# PSMD6 – 26S proteasome non-ATPase regulatory subunit 6, Bos taurus [Q3T0B2]

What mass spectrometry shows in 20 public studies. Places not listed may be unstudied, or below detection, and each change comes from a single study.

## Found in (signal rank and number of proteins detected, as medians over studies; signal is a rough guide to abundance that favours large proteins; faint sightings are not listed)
granulosa cells: rank 370 of 4100 (1 study)
rumen epithelium: rank 590 of 3000 (1 study)
submandibular gland: rank 610 of 3100 (1 study)
kidney: rank 830 of 5200 (1 study)
myoblasts: rank 850 of 4800 (1 study)
anterior pituitary: rank 780 of 3800 (1 study)
MDBK cells: rank 760 of 3100 (1 study)
peripheral blood lymphocytes: rank 610 of 1900 (1 study)
MDBK cells (Bos taurus with Caprine alphaherpesvirus 1): rank 800 of 3100 (1 study)
arcuate nucleus: rank 970 of 4300 (1 study)
endometrial epithelial cells: rank 650 of 1700 (1 study)
blastocyst: rank 750 of 2200 (2 studies, 620 to 870)
8-12 cell embryo: rank 640 of 1600 (1 study)
oocytes: rank 510 of 840 (1 study)
corpus luteum: rank 730 of 1700 (1 study)
testis: rank 1500 of 4400 (1 study)
4-6 cell embryo: rank 940 of 1600 (1 study)
cumulus cells: rank 1100 of 2100 (1 study)
sperm: rank 1200 of 2100 (2 studies, 1000 to 1400)

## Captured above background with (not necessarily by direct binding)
MCP21 (anti-alpha2) pull-down vs OX8 control antibody pull-down [immunoprecipitates from bovine testis]: 6.8x (n=4)
anti-alpha4s pull-down vs OX8 control antibody pull-down [immunoprecipitates from bovine testis]: 5.2x (n=4)

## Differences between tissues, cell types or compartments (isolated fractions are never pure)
outer cortex region 1 vs outer cortex region 2 [soluble fraction of lens cortex fiber cells from bovine lenses]: 1.7x lower (n=4)